Mob4 (MOB-like protein phocein), Mus musculus [Q6PEB6] (entries 1 to 156 of 313)

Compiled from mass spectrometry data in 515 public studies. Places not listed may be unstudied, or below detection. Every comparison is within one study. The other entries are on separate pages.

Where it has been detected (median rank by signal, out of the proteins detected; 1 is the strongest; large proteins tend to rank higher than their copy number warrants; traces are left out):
- hepatoma cells: rank 690 of 8600 (1 study)
- small intestine: rank 860 of 6900 (1 study)
- cardiac outflow tract: rank 960 of 6200 (1 study)
- adipose tissue: rank 1000 of 6500 (1 study)
- forebrain excitatory neurons: rank 910 of 4700 (1 study)
- KPK cells: rank 890 of 3700 (1 study)
- liver-recruited macrophages: rank 1000 of 4600 (1 study)
- kidney glomerulus: rank 1500 of 8800 (1 study)
- C2C12 cells: rank 1400 of 7200 (1 study)
- neural stem cells: rank 1400 of 6500 (2 studies, 830 to 1900)
- 2-cell embryo: rank 810 of 2200 (1 study)
- KP-1 cells: rank 1000 of 3600 (1 study)
- intestinal epithelial cells: rank 1500 of 7300 (1 study)
- Th17 cells: rank 1400 of 6000 (1 study)
- oocytes: rank 1200 of 3600 (4 studies, 810 to 1500)
- pericytes: rank 1400 of 5000 (1 study)
- CD4+ T cells: rank 1600 of 6600 (8 studies, middle half 1300 to 2500)
- striatum: rank 1300 of 4700 (7 studies, 1100 to 3000)
- mIMCD-3 cells: rank 1400 of 5100 (2 studies, 920 to 1900)
- γδT17 cells: rank 1600 of 6100 (1 study)
- full-grown oocytes: rank 1300 of 3800 (2 studies, 1100 to 1400)
- calvarial osteoblasts: rank 1400 of 4800 (1 study)
- tenocytes: rank 1600 of 6200 (1 study)
- lung neutrophils: rank 1300 of 4000 (2 studies, 1300 to 1400)
- hypothalamus: rank 1600 of 6000 (7 studies, 1000 to 2800)
- pancreatic islets: rank 1900 of 8400 (3 studies, 1700 to 2400)
- C2C12 myotubes: rank 1300 of 3700 (4 studies, 1100 to 1700)
- glomeruli: rank 2100 of 9700 (1 study)
- neuroblastoma tumor: rank 1900 of 8200 (2 studies, 1400 to 2400)
- thoracic aorta: rank 1900 of 7900 (1 study)
- small cell lung cancer cells: rank 1600 of 5700 (1 study)
- lung: rank 1700 of 6800 (10 studies, middle half 1400 to 1800)
- granulosa cells: rank 1200 of 3200 (1 study)
- skin: rank 1600 of 5400 (2 studies, 1500 to 1700)
- embryonic cerebral cortex: rank 1700 of 6200 (2 studies, 1200 to 2200)
- paw skin: rank 1800 of 6900 (2 studies, 1300 to 2300)
- 1-cell embryo: rank 1100 of 2500 (1 study)
- thymus: rank 1900 of 7800 (3 studies, 1400 to 2000)
- embryo: rank 1600 of 5400 (2 studies, 670 to 2600)
- 4-cell embryo: rank 1000 of 2000 (3 studies, 760 to 2100)
- hippocampus: rank 1500 of 4400 (35 studies, middle half 1200 to 1900)
- stomach: rank 2000 of 8000 (2 studies, 1900 to 2100)
- cortex: rank 1400 of 4200 (3 studies, 630 to 1500)
- liver sinusoidal endothelial cells: rank 1800 of 6500 (1 study)
- colon: rank 1800 of 6400 (4 studies, 1500 to 2000)
- podocytes: rank 1700 of 5500 (2 studies, 1400 to 2000)
- diaphragm: rank 1800 of 6100 (1 study)
- B16-F10 cells: rank 2000 of 7400 (1 study)
- liver endothelial cells: rank 1500 of 4100 (1 study)
- C2C12 myoblasts: rank 940 of 1700 (1 study)
- lung adenocarcinoma cells: rank 1700 of 5500 (1 study)
- bone marrow neutrophils: rank 1500 of 4000 (3 studies, 570 to 2600)
- mini-oocytes: rank 1800 of 6000 (1 study)
- peritoneal macrophages: rank 1900 of 6800 (1 study)
- peripheral nerve: rank 1300 of 2900 (1 study)
- epididymal white adipose tissue: rank 1900 of 6700 (2 studies, 1800 to 2000)
- cortical cultures (Mus musculus with Human alphaherpesvirus 1): rank 1500 of 4100 (1 study)
- mixed forebrain culture: rank 1400 of 3300 (1 study)
- nucleus accumbens: rank 1400 of 3600 (2 studies, 910 to 1900)
- preMegE bone marrow progenitors: rank 1500 of 4200 (1 study)
- dorsal root ganglion: rank 2100 of 7900 (3 studies, 2000 to 2600)
- spleen: rank 2000 of 6800 (10 studies, middle half 1700 to 2100)
- oocytes and preimplantation embryos: rank 1200 of 2600 (1 study)
- brain: rank 1800 of 5200 (40 studies, middle half 1500 to 2400)
- corpus callosum: rank 1700 of 5100 (2 studies, 1500 to 2000)
- metaphase II oocytes: rank 1000 of 1600 (1 study)
- embryonic fibroblasts: rank 2000 of 6400 (22 studies, middle half 1700 to 2500)
- cortico-hippocampal neurons: rank 1500 of 3800 (1 study)
- medial prefrontal cortex: rank 1200 of 2400 (1 study)
- anterior presomitic mesoderm: rank 2200 of 7500 (1 study)
- ventral tegmental area: rank 1400 of 3200 (1 study)
- posterior presomitic mesoderm: rank 2200 of 7400 (1 study)
- bEnd.3 cells: rank 1800 of 5300 (2 studies, 1500 to 2100)
- cerebellum: rank 2000 of 6000 (5 studies, 1300 to 2000)
- cortical neurons: rank 1800 of 5200 (8 studies, middle half 1700 to 2100)
- neural progenitor cells: rank 1700 of 4600 (2 studies, 1200 to 2300)
- spinal cord: rank 1500 of 3500 (3 studies, 1300 to 2000)
- brainstem: rank 1800 of 5000 (2 studies, 1200 to 2400)
- retina: rank 2000 of 6100 (5 studies, 1600 to 3700)
- marginal zone B cells: rank 1800 of 4900 (1 study)
- cortical astrocytes: rank 2100 of 6500 (1 study)
- splenic marginal zone B cells: rank 1800 of 4900 (1 study)
- somites: rank 2200 of 7500 (1 study)
- spleen T cells: rank 1500 of 3300 (1 study)
- sciatic nerve: rank 1900 of 5500 (6 studies, 1500 to 2700)
- intestine: rank 2000 of 6000 (4 studies, 1500 to 2800)
- cerebral cortex: rank 2100 of 6500 (10 studies, middle half 1700 to 2400)
- testis: rank 2300 of 7800 (4 studies, 1400 to 3900)
- iKras PDAC cells: rank 1900 of 5100 (1 study)
- retinal progenitor cells: rank 1800 of 4700 (1 study)
- naive CD4+ T cells: rank 1700 of 3800 (3 studies, 1600 to 1900)
- cortical neurons (Mus musculus with West Nile virus): rank 1900 of 4800 (1 study)
- cortical cultures: rank 1700 of 4200 (1 study)
- gastrocnemius muscle: rank 1700 of 4100 (3 studies, 1300 to 2400)
- ML-1 cells: rank 2200 of 7000 (1 study)
- brain endothelial cells: rank 2000 of 5500 (3 studies, 1500 to 3500)
- hippocampal graft (Homo sapiens with Mus musculus): rank 2400 of 7600 (1 study)
- CD8+ T cells: rank 2200 of 6800 (10 studies, middle half 1600 to 2700)
- T cells: rank 1900 of 5100 (4 studies, 990 to 2600)
- muscle stem cells: rank 2100 of 5900 (2 studies, 1900 to 2200)
- soleus muscle: rank 1900 of 4900 (4 studies, 1800 to 2300)
- NIH-3T3 cells: rank 2100 of 5800 (4 studies, 1000 to 2600)
- splenic red pulp macrophages: rank 2200 of 6400 (1 study)
- 8-cell embryo: rank 1700 of 3900 (2 studies, 1100 to 2300)
- aorta: rank 1800 of 4000 (2 studies, 1400 to 2100)
- B cells: rank 2200 of 6000 (3 studies, 1800 to 3500)
- spleen B cells: rank 2100 of 5900 (2 studies, 2100 to 2200)
- morula: rank 1800 of 4300 (2 studies, 810 to 2900)
- olfactory bulb: rank 1600 of 3200 (2 studies, 1300 to 1900)
- cancer-associated fibroblasts: rank 2100 of 5500 (1 study)
- NCU10K cells: rank 1700 of 3600 (1 study)
- bone marrow-derived macrophages: rank 2200 of 6100 (9 studies, middle half 1800 to 2500)
- late 2-cell embryo: rank 2100 of 5200 (2 studies, 2000 to 2100)
- jejunum: rank 2100 of 5400 (3 studies, 1200 to 3500)
- skeletal muscle: rank 1800 of 3800 (8 studies, middle half 1600 to 2000)
- mammary tumor cells: rank 1500 of 2700 (1 study)
- ovary: rank 2400 of 6900 (2 studies, 2400 to 2500)
- primary neurons: rank 2800 of 9200 (1 study)
- preCFU-E bone marrow progenitors: rank 2000 of 4400 (1 study)
- GT1-7 cells: rank 1800 of 3700 (1 study)
- spinal cord stem cell cultures: rank 2100 of 4900 (1 study)
- heart: rank 2000 of 4600 (18 studies, middle half 1600 to 2400)
- head: rank 2300 of 5800 (1 study)
- visceral adipose tissue: rank 2400 of 6300 (2 studies, 2200 to 2600)
- MutuDC cells: rank 2400 of 6400 (1 study)
- subcutaneous adipose tissue: rank 2400 of 6200 (2 studies, 2300 to 2400)
- kidney: rank 2500 of 6600 (13 studies, middle half 2200 to 3200)
- neural retina: rank 2200 of 5300 (1 study)
- gonadal white adipocytes: rank 2700 of 7600 (1 study)
- tibialis anterior muscle: rank 1700 of 3000 (1 study)
- reticulocytes: rank 1400 of 2000 (1 study)
- MII oocytes: rank 2200 of 5200 (3 studies, 1100 to 2200)
- TtT/GF cells: rank 1400 of 2000 (1 study)
- peritoneal mast cells: rank 2100 of 4700 (1 study)
- late 1-cell embryo: rank 2200 of 5200 (2 studies, 2100 to 2400)
- small intestine epithelium: rank 2000 of 4200 (2 studies, 1800 to 2200)
- BV-2 cells: rank 2500 of 6200 (3 studies, 2100 to 3400)
- thalamus: rank 2900 of 8800 (1 study)
- pancreas: rank 2700 of 7400 (2 studies, 2000 to 3400)
- glomerular endothelial cells: rank 2000 of 4000 (1 study)
- B16 cells: rank 2400 of 5600 (1 study)
- NSC-34 cells: rank 2500 of 6300 (1 study)
- dentate gyrus: rank 2200 of 4700 (1 study)
- alveolar type 2 cells: rank 1900 of 3700 (1 study)
- intestinal organoids: rank 2300 of 5300 (2 studies, 2100 to 2500)
- spinal cord neural stem cells: rank 2300 of 5400 (1 study)
- kidney medullary cells: rank 2100 of 4200 (1 study)
- spinal cord macrophages: rank 2900 of 8400 (1 study)
- cerebrospinal fluid: rank 1700 of 2800 (1 study)
- RAW264.7 cells (Mus musculus with Streptococcus suis): rank 1700 of 2800 (1 study)
- blood progenitor cells: rank 3000 of 8300 (1 study)
- immortalized bone marrow-derived macrophages: rank 2300 of 5100 (3 studies, 1900 to 3700)
- right ventricle: rank 2300 of 4900 (3 studies, 2300 to 3000)
- muscle: rank 2000 of 3500 (2 studies, 1900 to 2000)
- IMG microglial cells: rank 2900 of 7700 (2 studies, 2300 to 3500)
- left ventricle: rank 2300 of 4900 (3 studies, 2300 to 2500)